**NNF1 (Kinetochore-associated protein NNF1), Saccharomyces cerevisiae**

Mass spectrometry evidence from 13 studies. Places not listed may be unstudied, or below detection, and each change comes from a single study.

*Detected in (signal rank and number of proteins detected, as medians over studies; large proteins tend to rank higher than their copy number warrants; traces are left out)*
cultured cells	no. 2400 of 4000 (8 studies, middle half 2100 to 2500)

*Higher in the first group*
Saccharomyces cerevisiae P1 strain colonies grown 4 days on GMA medium; whi2 deletion vs wild type: 1.9x (n=3)
Saccharomyces cerevisiae P1 strain colonies grown 4 days on GMA medium; psr1 psr2 double deletion vs wild type: 1.8x (n=3)
Saccharomyces cerevisiae cells; 42 °C for 60 min vs 25 °C, Hsf1-depleted Msn2/4-deleted cells: quantified only in Mutant pellet 42C (n=3)

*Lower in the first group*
wild-type Saccharomyces cerevisiae cells grown in SCD medium; tunicamycin (4 h) vs untreated: 2.1x (n=4)
wild-type Saccharomyces cerevisiae cells grown in SCD medium; tunicamycin (4 h) vs untreated, in rpn4 deletion cells: 1.6x (n=4)
Saccharomyces cerevisiae BY4741 cells; 2 h glycerol at 37°C vs glucose, wild type: 1.7x (n=4)

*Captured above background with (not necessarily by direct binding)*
anti-FLAG pull-downs of Sgo1-6His-3FLAG from benomyl-arrested Saccharomyces cerevisiae cells vs anti-FLAG pull-downs of untagged Sgo1 from benomyl-arrested Saccharomyces cerevisiae cells; Sgo1-FLAG pull-down vs untagged control: 12x (n=5)

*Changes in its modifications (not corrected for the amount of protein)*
S115 phosphorylation (P47149): Saccharomyces cerevisiae wild-type cells grown in synthetic dextrose complete medium; nitrogen starvation vs exponential growth, wild type: 2.8x lower (n=6)